Rrp15 (RRP15-like protein), Rattus norvegicus

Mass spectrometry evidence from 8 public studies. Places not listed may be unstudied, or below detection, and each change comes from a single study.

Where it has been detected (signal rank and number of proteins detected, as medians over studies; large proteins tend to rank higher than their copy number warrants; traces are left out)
* heart primordium: rank 2500 of 7200 (1 study)
* INS-1 832/13 cells: rank 1700 of 3200 (1 study)
* INS-1 cells: rank 2400 of 5000 (1 study)
* primitive heart tube: rank 3200 of 7100 (1 study)
* neurointermediate lobe of pituitary: rank 4200 of 7800 (1 study)
* bone marrow mesenchymal stromal cells: rank 4300 of 7300 (1 study)
* INS-1E cells: rank 7000 of 10000 (1 study)

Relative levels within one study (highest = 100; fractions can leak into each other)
* fractions of INS-1E cells: nucleus 100, whole 19, membranes 11

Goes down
* hippocampus of 8.5-month-old male rats; NHE6 knockout vs wild type: 1.4× (n=7)

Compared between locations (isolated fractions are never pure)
* femoral bone tissue of rats; defect callus with scaffold vs contralateral bone, diabetic rats, 21 days: 2× higher (n=4)
* Rattus norvegicus INS-1E cells; nucleus vs total lysate: 4.4× higher (n=3)